**Lipid species detected in untreated mouse bone marrow-derived macrophages (negative-ion LC-MS/MS)**

Bone marrow-derived macrophages from mice were left unstimulated and their lipids extracted. Lipids were separated by reversed-phase chromatography and identified by tandem mass spectrometry in negative-ion mode, which favours acidic phospholipids such as phosphatidylinositol, phosphatidylserine, phosphatidylglycerol, phosphatidic acid and cardiolipin.

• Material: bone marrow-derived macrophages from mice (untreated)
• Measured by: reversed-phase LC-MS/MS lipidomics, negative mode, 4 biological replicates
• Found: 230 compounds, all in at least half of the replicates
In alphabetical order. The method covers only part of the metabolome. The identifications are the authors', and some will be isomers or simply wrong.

• CL 16:0_18:1_18:1_18:2
• CL 16:1_18:1_18:2_18:2
• CL 17:1_18:2_18:2_18:2
• CL 18:1_16:0_16:0_18:1
• CL 18:1_16:0_18:1_18:1
• CL 18:1_16:1_16:1_18:1
• CL 18:1_16:1_16:1_18:2
• CL 18:1_16:1_20:4_18:2
• CL 18:1_18:1_18:1_18:1
• CL 18:1_18:1_18:1_18:2
• CL 18:1_18:2_18:2_20:5
• CL 18:2_18:1_16:1_18:1
• CL 18:2_18:1_18:1_20:3
• CL 18:2_18:1_18:2_18:2
• CL 18:2_18:1_20:4_18:2
• CL 18:2_18:2_18:2_16:1
• CL 18:2_18:2_18:2_18:2
• CL 18:2_18:2_18:2_20:3
• CL 18:2_18:2_18:2_20:4
• CL 18:2_20:3_18:2_18:1
• CL 18:2_20:4_20:4_18:2
• CL 20:5_18:1_16:1_18:2
• LPA 18:0
• LPE 16:0
• LPE 18:2
• LPE 20:0
• LPE 20:1
• LPE 22:1
• LPE 24:1
• LPE O-16:0
• LPE O-16:1
• LPE O-18:1
• LPE O-20:0
• LPG 18:0
• LPI 18:0
• LPI O-18:0
• PA 16:0_18:1
• PA 16:0_18:2
• PA 16:0_20:4
• PA 16:0_24:2
• PA 18:0_16:0
• PA 18:0_18:1
• PA 18:0_18:2
• PA 18:0_20:3
• PA 18:0_20:4
• PA 18:0_22:4
• PA 18:0_22:5
• PA 18:0_22:6
• PA 18:1_18:1
• PA 18:2_21:1
• PA 19:0_22:4
• PA 20:0_20:4
• PA 22:1_20:4
• PA 24:2_20:4
• PA O-18:0_20:4
• PE 14:0_16:0
• PE 16:0_14:0
• PE 16:0_18:1
• PE 16:0_20:4
• PE 16:0_22:4
• PE 16:0_22:5
• PE 17:0_22:4
• PE 17:0_22:5
• PE 18:0_16:0
• PE 18:0_16:1
• PE 18:0_18:0
• PE 18:1_18:2
• PE 18:1_20:2
• PE 18:1_20:4
• PE 18:1_22:4
• PE 18:1_22:5
• PE 19:0_22:4
• PE 19:1_18:2
• PE 20:1_18:1
• PE 22:0_20:4
• PE O-16:0_18:1
• PE O-16:1_19:1
• PE O-16:1_20:4
• PE O-16:1_20:5
• PE O-16:1_21:1
• PE O-16:2_20:4
• PE O-18:0_16:0
• PE O-18:0_18:2
• PE O-18:0_20:4
• PE O-18:0_22:4
• PE O-18:1_16:0
• PE O-18:1_20:4
• PE O-18:1_22:1
• PE O-18:1_22:4
• PE O-18:1_22:5
• PE O-18:1_24:1
• PE O-18:2_14:0
• PE O-18:3_20:4
• PE O-20:0_20:4
• PE O-20:1_16:0
• PE O-20:1_18:1
• PE O-20:1_20:4
• PG 16:0_16:0
• PG 16:0_18:1
• PG 16:0_18:2
• PG 16:0_20:2
• PG 16:0_20:4
• PG 16:0_22:6
• PG 16:1_18:1
• PG 16:1_22:6
• PG 17:0_18:1
• PG 18:0_16:0
• PG 18:0_18:0
• PG 18:0_18:1
• PG 18:0_20:4
• PG 18:0_22:4
• PG 18:1_14:0
• PG 18:1_18:2
• PG 18:1_20:2
• PG 18:1_20:3
• PG 18:1_20:4
• PG 18:1_22:3
• PG 18:1_22:4
• PG 18:1_22:5
• PG 18:1_22:6
• PG 18:2_18:2
• PG 18:2_20:4
• PG 19:1_20:4
• PG 19:1_22:4
• PG 20:1_18:1
• PG 20:1_20:4
• PG 20:1_22:4
• PG 20:2_22:4
• PG 20:3_20:4
• PG 20:4_20:4
• PG 20:5_22:5
• PG 22:3_22:4
• PG 22:3_22:5
• PG 22:4_18:2
• PG 22:4_20:4
• PG 22:4_22:4
• PG 22:4_22:5
• PG 22:5_18:2
• PG 22:5_20:4
• PG 22:5_22:6
• PI 14:1_18:0
• PI 15:0_18:1
• PI 16:0_16:1
• PI 16:0_18:1
• PI 16:0_18:2
• PI 16:0_20:3
• PI 16:0_20:4
• PI 16:0_20:5
• PI 16:0_22:6
• PI 16:1_17:0
• PI 16:1_20:4
• PI 17:0_20:3
• PI 17:0_20:4
• PI 17:0_22:4
• PI 17:0_22:6
• PI 17:1_18:0
• PI 18:0_14:0
• PI 18:0_16:0
• PI 18:0_16:1
• PI 18:0_17:0
• PI 18:0_18:1
• PI 18:0_18:2
• PI 18:0_20:2
• PI 18:0_20:3
• PI 18:0_20:4
• PI 18:0_22:3
• PI 18:0_22:4
• PI 18:0_22:5
• PI 18:0_22:6
• PI 18:1_14:1
• PI 18:1_18:1
• PI 18:1_18:2
• PI 18:1_20:3
• PI 18:1_20:4
• PI 18:1_22:4
• PI 18:1_22:5
• PI 18:1_22:6
• PI 18:2_20:4
• PI 19:0_20:4
• PI 19:1_20:4
• PI 20:0_20:4
• PI 20:3_20:4
• PI 20:4_20:4
• PI 22:4_20:4
• PI 22:5_20:4
• PI O-16:0_20:3
• PI O-16:0_20:4
• PI O-16:0_22:3
• PI O-16:0_22:4
• PI O-16:0_22:6
• PI O-16:1_18:1
• PI O-16:2_20:4
• PI O-18:0_18:0
• PI O-18:0_20:2
• PI O-18:0_20:3
• PI O-18:0_20:4
• PI O-18:0_22:3
• PI O-18:0_22:4
• PI O-18:0_22:5
• PI O-18:0_22:6
• PI O-18:1_20:3
• PI O-18:1_20:4
• PI O-18:1_22:3
• PI O-18:1_22:4
• PI O-18:1_22:5
• PI O-18:1_22:6
• PI O-18:2_20:4
• PS 15:0_16:0
• PS 16:0_20:4
• PS 17:0_22:4
• PS 17:0_22:5
• PS 17:0_22:6
• PS 18:0_18:0
• PS 18:0_18:3
• PS 18:0_20:4
• PS 18:0_22:3
• PS 18:1_20:2
• PS 18:1_22:4
• PS 18:2_20:2
• PS 20:0_22:5
• PS O-16:0_16:0
• PS O-16:0_20:4
• PS O-16:0_22:4
• PS O-16:1_20:4
• PS O-18:0_16:0
• PS O-18:0_18:1
• PS O-18:0_20:3
• PS O-18:0_22:4
• PS O-18:0_22:5
• PS O-18:1_20:4

The list includes mitochondrial cardiolipins, many of them rich in linoleate (18:2), along with phosphatidic acids, phosphatidylglycerols and a large set of phosphatidylinositols. Many of those phosphatidylinositols carry arachidonate (20:4) or are ether-linked. Annotations with unusual chains are software assignments and are tentative.